# Hao2 2-Hydroxyacid oxidase 2, Rattus norvegicus [Q07523]

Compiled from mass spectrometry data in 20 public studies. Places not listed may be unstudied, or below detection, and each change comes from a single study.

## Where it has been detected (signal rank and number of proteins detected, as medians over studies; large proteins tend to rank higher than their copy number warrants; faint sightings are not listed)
- kidney	rank 23 of 4000 (6 studies, 3 to 35)
- kidney tubules	rank 39 of 5900 (1 study)
- glomerulus	rank 140 of 6200 (1 study)
- primary hepatocytes	rank 250 of 2200 (1 study)
- testis	rank 510 of 3000 (4 studies, 300 to 660)
- liver	rank 590 of 3300 (11 studies, middle half 540 to 670)
- ovary	rank 580 of 2400 (1 study)
- urine	rank 810 of 1900 (1 study)

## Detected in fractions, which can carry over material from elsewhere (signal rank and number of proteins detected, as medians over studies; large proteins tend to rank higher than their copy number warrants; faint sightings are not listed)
- outer renal cortex, depleted of abundant proteins	rank 1 of 1500 (1 study)
- juxtamedullary renal cortex, depleted of abundant proteins	rank 1 of 1500 (1 study)
- kidney, mitochondria	rank 92 of 810 (1 study)
- primary hepatocytes, culture medium	rank 150 of 720 (1 study)
- liver, microsomes	rank 430 of 5400 (1 study)

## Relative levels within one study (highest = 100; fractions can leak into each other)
- kidney 100, testis 5, liver 3, heart 1, down to skeletal muscle 1
- kidney 100, testis 4

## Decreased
- ZSF1 obese HFpEF vs WKY control, in liver of rats: 1.6x (n=5)
- morphine (10 mg/kg daily, 10 days) vs saline control, in liver microsomal fraction of adult male Wistar rats: 1.5x (n=3)

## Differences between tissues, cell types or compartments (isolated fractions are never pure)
- brain vs liver, in Rattus norvegicus: quantified only in liver (n=3)
- kidney vs lung, in Rattus norvegicus: 1000x higher (n=8, technical repeats)
- kidney vs liver, in Rattus norvegicus: 16x higher (n=3)
- tubules vs glomeruli, after ex vivo perifusion, in Rattus norvegicus: 4.8x higher (n=3)
- lung vs kidney, in Rattus norvegicus: quantified only in kidney (n=4)
- testis vs liver, both fresh frozen, in Rattus norvegicus: quantified only in testis frozen (n=4)
- testis vs kidney, in Rattus norvegicus: 22x lower (n=4)